PA3042 (Uncharacterized protein) in Pseudomonas aeruginosa

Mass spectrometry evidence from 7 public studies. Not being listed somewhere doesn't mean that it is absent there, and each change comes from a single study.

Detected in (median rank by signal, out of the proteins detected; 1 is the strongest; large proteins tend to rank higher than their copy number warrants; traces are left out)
- cultured cells — no. 1100 of 3300 (6 studies, 310 to 2200)
- cultured cells (Pseudomonas aeruginosa with Pseudomonas phage WCHPA-P1) — no. 1200 of 3400 (1 study)

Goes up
- carbenicillin (4 h) vs untreated 4 h control, in Pseudomonas aeruginosa clinical isolate LESB58 grown in cation-adjusted Mueller-Hinton broth: 6.9× (n=4)

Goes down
- oxaborole-resistant mutant 10 vs wild type, in Pseudomonas aeruginosa cultured in LB medium to early stationary phase: 1.6× (n=4)
- oxaborole-resistant mutant 11 vs wild type, in Pseudomonas aeruginosa cultured in LB medium to early stationary phase: 1.7× (n=4)